== NCU07167 Isoflavone reductase in Neurospora crassa ==

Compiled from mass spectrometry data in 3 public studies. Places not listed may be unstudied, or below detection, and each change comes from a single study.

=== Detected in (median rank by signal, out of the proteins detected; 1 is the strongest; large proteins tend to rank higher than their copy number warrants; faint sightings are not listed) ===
  conidia  #1100 of 3600 (1 study)
  cultured cells  #1100 of 3200 (2 studies, 1000 to 1100)
  mycelium  #1100 of 3600 (1 study)